# BPHL, Uncharacterized protein, Gallus gallus

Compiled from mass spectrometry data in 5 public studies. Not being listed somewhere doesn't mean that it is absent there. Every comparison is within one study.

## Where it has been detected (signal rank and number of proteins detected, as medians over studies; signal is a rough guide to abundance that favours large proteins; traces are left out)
  liver; rank 580 of 3300 (2 studies, 500 to 660)
  DT40 cells; rank 3000 of 6100 (1 study)

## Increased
  day 15 vs day 1 of chondrogenic culture, in chondrogenic micromass cultures from chicken embryonic limb bud chondroprogenitor cells: 1.7-fold (n=3)
  day 6 vs day 1 of chondrogenic culture, in chondrogenic micromass cultures from chicken embryonic limb bud chondroprogenitor cells: 2.1-fold (n=3)

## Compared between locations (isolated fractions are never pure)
  migrasomes (trypsin) vs cell body, in Gallus gallus embryo cells: 2.3-fold higher (n=2)